Title: N-Methylalanine

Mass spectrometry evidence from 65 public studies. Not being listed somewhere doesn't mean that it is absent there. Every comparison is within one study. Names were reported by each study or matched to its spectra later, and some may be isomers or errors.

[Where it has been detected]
blood plasma (Homo sapiens) — 8 studies
liver (Mus musculus) — 6 studies
cecal contents (Mus musculus) — 4 studies
skeletal muscle (Bos taurus) — 3 studies
blood serum (Homo sapiens) — 3 studies
feces (Homo sapiens) — 3 studies
kidney (Mus musculus) — 3 studies
blood serum (Mus musculus) — 3 studies
cultured cells (Escherichia coli) — 2 studies
urine (Homo sapiens) — 2 studies
colon contents (Mus musculus) — 2 studies
feces (microbial community with Homo sapiens) — 2 studies
cultured cells (Auxenochlorella protothecoides) — 1 study
blood serum (Bos indicus) — 1 study
whole animal (Caenorhabditis elegans) — 1 study
duodenum (Canis lupus familiaris) — 1 study
ileum (Canis lupus familiaris) — 1 study
colon (Canis lupus familiaris) — 1 study
rectum (Canis lupus familiaris) — 1 study
feces (Felis catus) — 1 study
cultured cells (Haemophilus influenzae) — 1 study
cerebrospinal fluid (Homo sapiens) — 1 study
saliva (Homo sapiens) — 1 study
jejunum lumen (Homo sapiens) — 1 study
cerebellum (Homo sapiens) — 1 study
lymphoblastoid cell lines (Homo sapiens) — 1 study
neural progenitor cells (Homo sapiens) — 1 study
cecal contents (Mesocricetus auratus) — 1 study
blood plasma (Mirounga angustirostris) — 1 study
blood plasma (Mus musculus) — 1 study
lung (Mus musculus) — 1 study
feces (Mus musculus) — 1 study
kidney cortex (Mus musculus) — 1 study
cecal contents (Mus musculus with Clostridium sporogenes) — 1 study
feces (Mus musculus with Clostridium sporogenes) — 1 study
urine (Mus musculus) — 1 study
heart (Mus musculus) — 1 study
basal ganglia (Mus musculus) — 1 study
cecum (Mus musculus with microbial community) — 1 study
colon mucosa (Mus musculus) — 1 study
stomach contents (Mus musculus) — 1 study
gastrocnemius muscle (Mus musculus) — 1 study
whole plant (Oryza sativa) — 1 study
duodenum (Rattus norvegicus) — 1 study
ileum (Rattus norvegicus) — 1 study
placenta (Rattus norvegicus) — 1 study
hippocampus (Rattus norvegicus) — 1 study
right ventricle (Rattus norvegicus) — 1 study
blood plasma (Rattus norvegicus) — 1 study
cultured cells (Saccharomyces cerevisiae) — 1 study
cultured cells (Salmonella enterica) — 1 study
cecal contents (microbial community with Mus musculus) — 1 study
feces (microbial community with Mus musculus) — 1 study

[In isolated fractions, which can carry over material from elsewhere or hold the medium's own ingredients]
cultured cells, culture medium (Eggerthella lenta) — 1 study
cultured cells, culture medium (Escherichia coli) — 1 study
lymphoblastoid cell lines, culture medium (Homo sapiens) — 1 study

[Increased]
4 days after weaning vs at weaning, in calm female calves, in serum of Brahman calves: 2x (n=5)
4 days after weaning vs at weaning, in calm male calves, in serum of Brahman calves: 1.9x (n=5)
4 days after weaning vs at weaning, in temperamental female calves, in serum of Brahman calves: 1.8x (n=5)
16 h fast vs fed, SIRT6 overexpression, in serum of 15-month-old male mice: 1.8x (n=6)
14SM colonization vs germ-free, both on fiber-free diet, in cecal contents of BALB/c mice colonized with a 14-member synthetic human gut microbiota vs cecal contents of germ-free BALB/c mice: quantified only in 14SM fiber-free (n=4)
14SM colonization vs germ-free, both on fiber-rich diet, in cecal contents of BALB/c mice colonized with a 14-member synthetic human gut microbiota vs cecal contents of germ-free BALB/c mice: quantified only in 14SM fiber-rich (n=4)
ridA Rid2 Rid7 triple knockout vs wild type, in Salmonella enterica cells grown in M9 minimal medium: 1.6x (n=6)
clindamycin with placebo (days 26-28) vs baseline, in feces of healthy adult domestic shorthair cats: 2.3x (n=8)
clindamycin with synbiotic (days 26-28) vs baseline, in feces of healthy adult domestic shorthair cats: 3.3x (n=8)
daytime feeding vs night feeding, collected at ZT11, in liver of adult male C57BL/6 mice: 1.7x (n=3)

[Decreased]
60 min vs 0 min of insulin infusion, late fasting, in blood plasma of fasting northern elephant seals: 1.8x (n=4)
120 min vs 0 min of insulin infusion, late fasting, in blood plasma of fasting northern elephant seals: 2x (n=5)
streptomycin treatment vs untreated, in cecal contents of adult C57BL/6 mice: 46x (n=4)
amoxicillin vs vehicle, in luminal contents of the cecum of C57BL/6 mice: 13x (n=6)
amoxicillin vs vehicle, in luminal contents of the colon of C57BL/6 mice: 7.5x (n=5)
37 °C vs 30 °C, wild type, in Saccharomyces cerevisiae cells grown in YPGE medium: 2.2x (n=5)
clindamycin with synbiotic (end of 21-day treatment) vs baseline, in feces of healthy adult domestic shorthair research cats: 6x (n=7)

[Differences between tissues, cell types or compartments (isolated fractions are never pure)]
ileum vs duodenum, in intestinal contents of healthy adult dogs: 3.3x higher (n=6)